Title: Metabolites in roots of African bermudagrass line AB03 infested with sting nematodes

African bermudagrass clones of the nematode-susceptible line AB03 were grown in sand, inoculated with sting nematodes (Belonolaimus longicaudatus) and harvested ninety days later. Sting nematodes feed from the outside of roots and do not build feeding sites inside the tissue. The washed roots were freeze-dried and profiled by untargeted LC-MS.

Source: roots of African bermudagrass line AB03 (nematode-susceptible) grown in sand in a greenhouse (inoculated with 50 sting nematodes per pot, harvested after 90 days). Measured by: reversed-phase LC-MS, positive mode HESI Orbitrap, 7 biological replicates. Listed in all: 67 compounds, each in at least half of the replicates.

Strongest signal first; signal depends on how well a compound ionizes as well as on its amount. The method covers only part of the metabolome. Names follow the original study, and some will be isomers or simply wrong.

Betaine; Glutamic acid; Erythritol; Citric acid; Hexose disaccharide; Glutamine; 4-Guanidinobutanoic acid; Carnitine.
Glucosamine or Mannosamine; Aspartic acid; Glutathione disulfide; Pipecolic acid; D-Malic acid; Leucine; Isoleucine; Proline.
Phosphocholine; Pyroglutamic acid; Phenylalanine; Tryptophan; Hexose; Tyrosine; GABA; 4-Hydroxyphenylglycine.
Glycerol; Threonine or Homoserine; Phosphate; Guanine; 2-Aminoadipic acid or N-Methylglutamic acid; 1-Aminocyclopropanecarboxylic acid; Picolinic acid; Alanine or Sarcosine.
Isocitric acid; LPC 16:0; Hexose 6-phosphate; Phenethylamine; Citrulline; 5'-Deoxyadenosine; Pantothenic acid; Cytosine.
Hexitol; Pyridoxal; Trigonelline; Quinic acid; Lactic acid; LL-2,6-Diaminopimelic acid; Creatine; 2-Oxoglutaric acid.
N-alpha-Acetyllysine; trans-Cinnamic acid; Urocanic acid; Methyl beta-D-galactoside; LPE 18:1; Camphor; Succinic acid; Stachyose.
Sulcatol; Palmitoleic acid; Isocytosine; Pentitol; Methionine; Uric acid; Arachidonic acid; Eugenol or Isoeugenol.
Caffeic acid; Nonanoic acid; Spermidine.

Glycine betaine leads, followed by glutamate, erythritol and citrate, with free amino acids well represented. Pipecolic acid, a lysine-derived signal that primes systemic acquired resistance, is among the more prominent compounds.